Title: MIPEP – Mitochondrial intermediate peptidase, Sus scrofa

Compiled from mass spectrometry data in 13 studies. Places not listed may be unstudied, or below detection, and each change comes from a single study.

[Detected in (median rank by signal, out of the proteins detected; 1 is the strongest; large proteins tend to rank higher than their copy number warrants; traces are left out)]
* anterior pituitary cells | no. 1100 of 6400 (1 study)
* liver | no. 1200 of 5600 (1 study)
* pancreatic ductal organoids | no. 1600 of 8300 (1 study)
* granulosa cells | no. 1200 of 3100 (1 study)
* kidney | no. 1500 of 3300 (1 study)
* heart | no. 1300 of 2400 (1 study)
* heart left ventricle | no. 2100 of 3500 (1 study)
* proximal colon | no. 2100 of 3500 (1 study)
* left atrium | no. 2700 of 5200 (1 study)
* right atrium | no. 2700 of 5200 (1 study)
* right ventricle | no. 2800 of 5000 (1 study)
* left ventricle | no. 2900 of 5000 (1 study)
* pancreas | no. 3500 of 6500 (2 studies, 3000 to 4000)
* longissimus dorsi muscle | no. 3300 of 5100 (1 study)

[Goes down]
* 360 days vs 60 days of age [backfat of Ningxiang barrow pigs]: 1.5x (n=3)